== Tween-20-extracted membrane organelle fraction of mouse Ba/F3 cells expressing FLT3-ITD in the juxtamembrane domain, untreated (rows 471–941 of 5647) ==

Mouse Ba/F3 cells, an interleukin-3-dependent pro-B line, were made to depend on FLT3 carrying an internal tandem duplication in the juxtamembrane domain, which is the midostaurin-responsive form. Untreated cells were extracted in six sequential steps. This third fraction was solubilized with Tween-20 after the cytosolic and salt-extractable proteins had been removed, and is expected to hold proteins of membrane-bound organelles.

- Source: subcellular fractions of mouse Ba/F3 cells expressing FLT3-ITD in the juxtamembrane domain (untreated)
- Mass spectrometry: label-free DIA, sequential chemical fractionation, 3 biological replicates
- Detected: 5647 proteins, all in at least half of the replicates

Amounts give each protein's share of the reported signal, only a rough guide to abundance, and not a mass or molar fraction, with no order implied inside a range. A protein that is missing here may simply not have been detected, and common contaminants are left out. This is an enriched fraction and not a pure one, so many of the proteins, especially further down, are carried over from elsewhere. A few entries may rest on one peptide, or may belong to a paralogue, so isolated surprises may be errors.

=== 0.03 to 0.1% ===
Aars; Acaa2: known location: mitochondrion; Acot7: known location: cytoplasm and cytosol; Acox1: known location: peroxisome; Acta1: known location: cytoplasm and cytoskeleton; Adpgk: known location: secreted; Aimp1: known location: nucleus and cytoplasm; Aldh9a1: known location: cytoplasm and cytosol; Anxa1: known location: nucleus and cytoplasm; Arl6ip5: known location: endoplasmic reticulum and cell membrane; Arl8b: known location: late endosome membrane and lysosome; Arpc5: known location: cytoplasm and cytoskeleton; Bcat2: known location: mitochondrion; Bri3bp: known location: mitochondrion; Cand1: known location: cytoplasm and nucleus; Cct6a: known location: cytoplasm; Cdipt: known location: endoplasmic reticulum and cell membrane; Cfp: known location: secreted; Clint1: known location: cytoplasm and perinuclear region.
Clybl: known location: mitochondrion; Copz1: known location: cytoplasm and Golgi; Ctsb: known location: lysosome and melanosome; Ctsz: known location: lysosome; Cyb5a: known location: endoplasmic reticulum and microsome membrane; Dstn; Ech1: known location: mitochondrion and peroxisome; Eif3a: known location: cytoplasm and cytoskeleton; Eif3f: known location: cytoplasm; Eno2: known location: cytoplasm and cell membrane; Fkbp8: known location: mitochondrion; Gart; Gatd3a; Gnb1; Gng12: known location: cell membrane; Hmgcl: known location: mitochondrion and peroxisome; Hnrnpr; Hsd17b7: known location: endoplasmic reticulum; Ifitm3: known location: cell membrane and late endosome membrane.
Itgb1: known location: cell membrane and cell projection; Lap3: known location: cytoplasm; Matr3: known location: nucleus; Mcm2: known location: nucleus and chromosome; Mogs: known location: endoplasmic reticulum; Mthfd2: known location: mitochondrion; Mtpn: known location: cytoplasm and nucleus; Nceh1: known location: cell membrane and microsome; Ndufa4: known location: mitochondrion; Nfu1: known location: mitochondrion and cytoplasm; Nolc1: known location: nucleus and nucleolus; Npm3: known location: nucleus and nucleolus; Nsun2: known location: nucleus and nucleolus; Pfkl: known location: cytoplasm; Ppid: known location: cytoplasm and nucleus; Psap: known location: secreted and lysosome; Psma6: known location: cytoplasm and nucleus; Psmb4: known location: cytoplasm and nucleus; Psmd14.
Rab14: known location: recycling endosome and early endosome membrane; Rab18: known location: endoplasmic reticulum and Golgi; Rab8b: known location: cell membrane and cytoplasmic vesicle; Rangap1: known location: cytoplasm and nucleus; Rcn2: known location: endoplasmic reticulum; Rpl23a: known location: cytoplasm and nucleus; Rpl24: known location: cytoplasm; Rpl35: known location: cytoplasm; Rps10: known location: cytoplasm and nucleus; Rps15: known location: cytoplasm; Rps24: known location: cytoplasm and nucleus; Rps4x: known location: cytoplasm and nucleus; S100a6: known location: nucleus and cytoplasm; Sf3b3: known location: nucleus; Slc25a11: known location: mitochondrion; Snrnp70: known location: nucleus and nucleoplasm; Snrpg: known location: cytoplasm and cytosol; Tgm2: known location: cytoplasm and cytosol; Timm50: known location: mitochondrion.
Tm9sf2: known location: endosome membrane and Golgi; Tmed5: known location: endoplasmic reticulum and Golgi; Tmed7; Tomm40: known location: mitochondrion; Tuba4a: known location: cytoplasm and cytoskeleton; Tuba8: known location: cytoplasm and cytoskeleton; Tubb6: known location: cytoplasm and cytoskeleton; Txnl1: known location: cytoplasm and nucleus; Ube2k: known location: cytoplasm; Ubqln1: known location: nucleus and cytoplasm; Ufm1: known location: nucleus and cytoplasm; Uqcrq: known location: mitochondrion; Vars; Wdr1: known location: cytoplasm and cytoskeleton.

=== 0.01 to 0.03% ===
Acad9: known location: mitochondrion; Acadsb: known location: mitochondrion; Acadvl: known location: mitochondrion; Acbd3: known location: Golgi and mitochondrion; Acox3: known location: peroxisome; Acp1: known location: cytoplasm; Acsl1: known location: mitochondrion and peroxisome; Acsl4: known location: mitochondrion and peroxisome; Acsl5: known location: mitochondrion and endoplasmic reticulum; Actbl2: known location: cytoplasm and cytoskeleton; Adh5: known location: cytoplasm; Adss; Adssl1; Agpat3: known location: endoplasmic reticulum and nucleus; Ahsa1: known location: cytoplasm and cytosol; Alyref: known location: nucleus and cytoplasm; Amacr: known location: peroxisome and mitochondrion; Anxa6: known location: cytoplasm and melanosome; Anxa7; Aprt: known location: cytoplasm; Arf6: known location: cytoplasm and cytosol; Arl1: known location: Golgi and membrane; Arpc1b: known location: cytoplasm and cytoskeleton; Arpc2: known location: cytoplasm and cytoskeleton; Arpc3: known location: cytoplasm and cytoskeleton; Asah1: known location: lysosome and secreted; Asns; Atad1: known location: mitochondrion and peroxisome; Atp5f1e: known location: mitochondrion; Atp5md.
Atp5me: known location: mitochondrion; Atp5pb: known location: mitochondrion; Atp6v0d1: known location: membrane and lysosome; Atp6v1a: known location: cytoplasm and cytosol; Atp6v1e1: known location: apical cell membrane and cytoplasmic vesicle; B2m: known location: secreted; Banf1: known location: nucleus and chromosome; Bcap31: known location: endoplasmic reticulum; Bckdha: known location: mitochondrion; Bcl2: known location: mitochondrion and nucleus; Blmh: known location: cytoplasm and cytoplasmic granule; Bola1: known location: mitochondrion; Bphl: known location: mitochondrion; Brwd1: known location: cytoplasm and nucleus; Btf3: known location: cytoplasm and nucleus; Cad: known location: cytoplasm and nucleus; Capza2; Carmil1: known location: cytoplasm and cytoskeleton; Casp3: known location: cytoplasm; Cbln4: known location: secreted and synapse; Cd63: known location: cell membrane and lysosome; Cdc37: known location: cytoplasm; Cdk1: known location: nucleus and cytoplasm; Celf2: known location: nucleus and cytoplasm; Cers2: known location: endoplasmic reticulum; Cisd1: known location: mitochondrion; Cisd2: known location: endoplasmic reticulum and mitochondrion; Clta: known location: cytoplasmic vesicle membrane and membrane; Cmpk1: known location: nucleus and cytoplasm; Cmtm7: known location: membrane.
Cndp2: known location: cytoplasm; Copb1: known location: cytoplasm and Golgi; Copb2: known location: cytoplasm and cytosol; Cope: known location: cytoplasm and Golgi; Copg1: known location: cytoplasm and cytosol; Cotl1: known location: cytoplasm and cytoskeleton; Cpsf6: known location: nucleus and nucleoplasm; Cse1l: known location: cytoplasm and nucleus; Csnk2a1: known location: nucleus; Ctsa: known location: lysosome; Ctsc: known location: lysosome; Cyp51a1: known location: endoplasmic reticulum and microsome membrane; Dap3: known location: mitochondrion; Dars2: known location: mitochondrion; Dazap1: known location: cytoplasm and nucleus; Ddx21: known location: nucleus and nucleolus; Degs1: known location: mitochondrion and endoplasmic reticulum; Dhcr24: known location: endoplasmic reticulum and Golgi; Dhrs1: known location: endoplasmic reticulum; Dhrs4: known location: peroxisome; Dhx15: known location: nucleus and nucleolus; Diablo: known location: mitochondrion and cytoplasm; Diaph1: known location: cell membrane and cell projection; Dnaja1: known location: membrane and cytoplasm; Dnaja2: known location: membrane; Dnaja3: known location: mitochondrion and cytoplasm; Dpysl2: known location: cytoplasm and cytosol; Drap1: known location: nucleus; Echs1: known location: mitochondrion; Eef1b.
Eif2s1: known location: cytoplasm and stress granule; Eif3b: known location: cytoplasm and stress granule; Eif3c: known location: cytoplasm; Eif3d: known location: cytoplasm; Eif3e: known location: cytoplasm and nucleus; Eif3g: known location: cytoplasm and nucleus; Eif3i: known location: cytoplasm; Eif3k: known location: nucleus and cytoplasm; Eif3m: known location: cytoplasm; Eif4b; Eif4h: known location: cytoplasm and perinuclear region; Eif6: known location: cytoplasm and nucleus; Emc2: known location: endoplasmic reticulum; Entpd5: known location: endoplasmic reticulum and secreted; Eprs; Erh: known location: nucleus; Ermp1: known location: endoplasmic reticulum; Ern1: known location: endoplasmic reticulum; Esd: known location: cytoplasm and cytoplasmic vesicle; Etfdh: known location: mitochondrion; Ethe1: known location: cytoplasm and nucleus; Evi2b: known location: membrane; Ewsr1: known location: nucleus and cytoplasm; Fat1; Fbll1: known location: nucleus and nucleolus; Fdxr: known location: mitochondrion; Flna: known location: cytoplasm and cell cortex; Fth1: known location: cytoplasm and cytoplasmic vesicle; Fus: known location: nucleus; Fxn: known location: mitochondrion and cytoplasm.
G6pdx: known location: cytoplasm and cytosol; Gclm; Gcn1: known location: cytoplasm; Gcsh: known location: mitochondrion; Gfer: known location: mitochondrion; Glb1: known location: lysosome; Glg1: known location: cell membrane and Golgi; Glo1; Glod4: known location: mitochondrion; Glrx3: known location: cytoplasm and cytosol; Gmps: known location: cytoplasm and cytosol; Gnai3: known location: cytoplasm and cell membrane; Gng2: known location: cell membrane; Gnpat: known location: peroxisome; Golph3: known location: Golgi and mitochondrion; Gorasp2: known location: Golgi and endoplasmic reticulum; Got1: known location: cytoplasm; Gpd1l: known location: cytoplasm; Gpd2: known location: mitochondrion; Grb2: known location: nucleus and cytoplasm; Grhpr; Gspt1; Gsr: known location: mitochondrion and cytoplasm; Gstp1: known location: cytoplasm and mitochondrion; H6pd: known location: endoplasmic reticulum; Hdgf: known location: nucleus and cytoplasm; Hibch: known location: mitochondrion; Hist1h1c; Hmox1: known location: endoplasmic reticulum; Hnrnph2: known location: nucleus and nucleoplasm.
Hsd17b12: known location: endoplasmic reticulum; Hsph1: known location: cytoplasm and nucleus; Htra2: known location: mitochondrion; Iars; Ifitm2: known location: cell membrane and lysosome; Ilf2: known location: nucleus and nucleolus; Ilf3: known location: nucleus and nucleolus; Impa1: known location: cytoplasm; Impad1; Ipo5: known location: cytoplasm and nucleus; Iqgap1: known location: cell membrane and nucleus; Itga2b: known location: membrane; Kars; Kdelc1; Khdrbs1: known location: nucleus and cytoplasm; Kpna2: known location: cytoplasm and nucleus; Kyat3; Lamp1: known location: lysosome and endosome membrane; Lars; Letm1: known location: mitochondrion; Lmnb1: known location: nucleus; Lnpk: known location: endoplasmic reticulum; Lsm3: known location: nucleus; Mars; Mcfd2: known location: endoplasmic reticulum and Golgi; Mcm3: known location: nucleus and chromosome; Mcm4: known location: nucleus and chromosome; Mcm5: known location: nucleus and chromosome; Mcm6: known location: nucleus and chromosome; Mcm7: known location: nucleus and chromosome.
Mecr: known location: mitochondrion; Med13: known location: nucleus; Minpp1: known location: endoplasmic reticulum and secreted; Mrps27: known location: cytoplasm and mitochondrion; Mrps34: known location: mitochondrion; Mrps6: known location: mitochondrion; Msl1: known location: nucleus and nucleoplasm; Mtap: known location: cytoplasm and nucleus; Mtdh: known location: endoplasmic reticulum and nucleus; Mybbp1a: known location: nucleus and nucleolus; Naglu; Nampt: known location: nucleus and cytoplasm; Nap1l4: known location: nucleus and cytoplasm; Napa: known location: cell membrane; Napsa: known location: secreted; Nasp: known location: cytoplasm and nucleus; Naxe: known location: mitochondrion and secreted; Ncstn: known location: membrane and cytoplasmic vesicle membrane; Ndrg1: known location: cytoplasm and cytosol; Ndufa13: known location: mitochondrion and nucleus; Ndufab1: known location: mitochondrion; Ndufaf2: known location: mitochondrion; Ndufb10: known location: mitochondrion; Ndufb5: known location: mitochondrion; Ndufs3: known location: mitochondrion; Ndufv1: known location: mitochondrion; Nedd4: known location: cytoplasm and nucleus; Nipsnap1: known location: mitochondrion; Nme1: known location: cytoplasm and nucleus; Nnt: known location: mitochondrion.
Nono: known location: nucleus and nucleolus; Nsfl1c: known location: nucleus and Golgi; Nt5c: known location: cytoplasm; Nudc: known location: cytoplasm and cytoskeleton; Nudt5: known location: nucleus; Nutf2: known location: cytoplasm and cytosol; Ogdh: known location: mitochondrion and nucleus; Opa1: known location: mitochondrion; Osbpl8: known location: endoplasmic reticulum and nucleus; Otub1: known location: cytoplasm; Pafah1b1: known location: cytoplasm and cytoskeleton; Pdcd5; Pdcd6ip: known location: cytoplasm and cytosol; Pecam1: known location: cell membrane and membrane raft; Pecr: known location: peroxisome; Pfas: known location: cytoplasm; Pfdn1; Pgrmc2: known location: membrane and nucleus; Plch1: known location: cytoplasm and membrane; Plec: known location: cytoplasm and cytoskeleton; Plp2: known location: membrane; Plpbp; Pmpca: known location: mitochondrion; Pofut1: known location: endoplasmic reticulum; Ppa2: known location: mitochondrion; Praf2: known location: endosome membrane; Prcd: known location: cell projection and cilium; Prdx2: known location: cytoplasm; Prep: known location: cytoplasm; Prmt1: known location: nucleus and nucleoplasm.
Prodh: known location: mitochondrion; Prpf19: known location: nucleus and nucleoplasm; Prrc1: known location: Golgi and cytoplasm; Psma2: known location: cytoplasm and nucleus; Psma4: known location: cytoplasm and nucleus; Psma7: known location: cytoplasm and nucleus; Psmb2: known location: cytoplasm and nucleus; Psmb6: known location: cytoplasm and nucleus; Psmc1: known location: cytoplasm and nucleus; Psmc2: known location: cytoplasm; Psmc3: known location: cytoplasm and nucleus; Psmc4: known location: cytoplasm and nucleus; Psmc5: known location: cytoplasm and nucleus; Psmc6: known location: cytoplasm and nucleus; Psmd1; Psmd11; Psmd13; Psmd4; Psmd7; Ptpa: known location: cytoplasm and nucleus; Ptrh2: known location: mitochondrion; Puf60: known location: nucleus; Pycr2: known location: cytoplasm and mitochondrion; Rab11b: known location: recycling endosome membrane and cytoplasmic vesicle; Rab21: known location: endoplasmic reticulum and Golgi; Rab27a: known location: membrane and melanosome; Rab35: known location: cell membrane and membrane; Rab44: known location: cell membrane; Rab5a: known location: cell membrane and early endosome membrane; Rab8a: known location: cell membrane and Golgi.
Rac1: known location: cell membrane and melanosome; Rad23b: known location: nucleus and cytoplasm; Ran: known location: nucleus and cytoplasm; Rap1a: known location: cell membrane and cell junction; Rars; Rbm39: known location: nucleus; Rida: known location: cytoplasm and nucleus; Rpl10: known location: cytoplasm; Rpl18a: known location: cytoplasm; Rpl22l1; Rpl32: known location: cytoplasm; Rpl34: known location: cytoplasm and cytosol; Rpl35a: known location: cytoplasm; Rpl9: known location: cytoplasm; Rps23: known location: cytoplasm and cytosol; Rps27: known location: cytoplasm and nucleus; Rps27a: known location: cytoplasm and nucleus; Rrp36: known location: nucleus and nucleolus; Rttn: known location: cytoplasm and cytoskeleton; Ruvbl1: known location: nucleus and nucleoplasm; Ruvbl2: known location: nucleus and nucleoplasm; S100a11: known location: cytoplasm and nucleus; S100a4: known location: secreted and nucleus; Sarnp: known location: nucleus; Sars; Scin: known location: cytoplasm and cytoskeleton; Sdf4: known location: Golgi; Sec22b: known location: endoplasmic reticulum and Golgi; Sec23b: known location: cytoplasmic vesicle and copii-coated vesicle membrane; Sec24c.
Sec61g: known location: endoplasmic reticulum; Selenof: known location: endoplasmic reticulum; Sep-02; Sep-07; Sep-09; Serbp1: known location: cytoplasm and nucleus; Sf1: known location: nucleus; Sf3b1: known location: nucleus; Sf3b2: known location: nucleus; Sfpq: known location: nucleus and cytoplasm; Sfxn3: known location: mitochondrion; Sh3bgrl: known location: cytoplasm and cytosol; Sil1: known location: endoplasmic reticulum; Skp1; Slc16a1: known location: cell membrane and basolateral cell membrane; Slc25a13: known location: mitochondrion; Slc2a1: known location: cell membrane and photoreceptor inner segment; Slc35a4: known location: Golgi; Snap23: known location: cell membrane and synapse; Snd1: known location: cytoplasm and nucleus; Snrpa1: known location: nucleus; Snrpe: known location: cytoplasm and cytosol; Snrpf: known location: cytoplasm and cytosol; Snu13: known location: nucleus and nucleolus; Snx2: known location: early endosome membrane and cell projection; Spcs3: known location: endoplasmic reticulum; Spr: known location: cytoplasm; Sri: known location: cytoplasm and sarcoplasmic reticulum membrane; Srrm2: known location: nucleus; Srsf6: known location: nucleus.
Srsf9: known location: nucleus; Ssr4: known location: endoplasmic reticulum; Ssrp1: known location: nucleus and chromosome; Stoml2: known location: cell membrane and mitochondrion; Strap: known location: cytoplasm and nucleus; Stt3a: known location: endoplasmic reticulum; Surf4: known location: endoplasmic reticulum and Golgi; Taco1: known location: mitochondrion; Tars; Tbca: known location: cytoplasm and cytoskeleton; Tfrc: known location: cell membrane and melanosome; Tm9sf3: known location: membrane; Tm9sf4: known location: membrane and Golgi; Tmed2: known location: cytoplasmic vesicle membrane and cytoplasmic vesicle; Tmem115: known location: Golgi; Tmem165: known location: Golgi; Tmem263: known location: membrane; Tmem33: known location: endoplasmic reticulum and melanosome; Tmpo; Tmx1: known location: endoplasmic reticulum and mitochondrion; Tmx4: known location: nucleus and endoplasmic reticulum; Tomm22: known location: mitochondrion; Tomm70: known location: mitochondrion; Tpd52; Tpm1: known location: cytoplasm and cytoskeleton; Tpm3: known location: cytoplasm and cytoskeleton; Trmt112: known location: nucleus and nucleoplasm; Tsfm: known location: mitochondrion; Txn2: known location: mitochondrion; U2af1: known location: nucleus.
Uba2: known location: cytoplasm and nucleus; Ube2i: known location: nucleus and cytoplasm; Ube2m; Umps; Uqcr10: known location: mitochondrion; Uqcrb: known location: mitochondrion; Uqcrfs1: known location: mitochondrion; Vamp5: known location: cell membrane and endomembrane system; Vamp8: known location: lysosome and late endosome membrane; Vim: known location: cytoplasm and cytoskeleton; Vma21: known location: endoplasmic reticulum and cytoplasmic vesicle; Vps13a: known location: mitochondrion and endoplasmic reticulum; Vps26a: known location: cytoplasm and endosome membrane; Vps29: known location: cytoplasm and membrane; Vps35: known location: cytoplasm and membrane; Wars; Xpo1: known location: cytoplasm and nucleus; Ywhab: known location: cytoplasm and melanosome; Ywhah: known location: cytoplasm; Ywhaq: known location: cytoplasm; Zmpste24: known location: endoplasmic reticulum and nucleus.